== Tb927.9.9520, zinc finger protein family member, putative, Trypanosoma brucei ==

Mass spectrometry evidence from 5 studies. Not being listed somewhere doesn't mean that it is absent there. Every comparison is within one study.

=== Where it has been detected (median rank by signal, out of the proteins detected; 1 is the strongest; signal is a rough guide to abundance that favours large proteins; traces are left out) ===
* bloodstream form	no. 1200 of 3900 (1 study)
* cultured cells	no. 1700 of 3700 (3 studies, 1300 to 1800)

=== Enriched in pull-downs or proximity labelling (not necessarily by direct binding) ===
* PABP1-TurboID pull-down vs untagged wild-type control [streptavidin pull-downs of biotinylated proteins from Trypanosoma brucei bloodstream-form cells]: quantified only in PABP1 bait (n=3)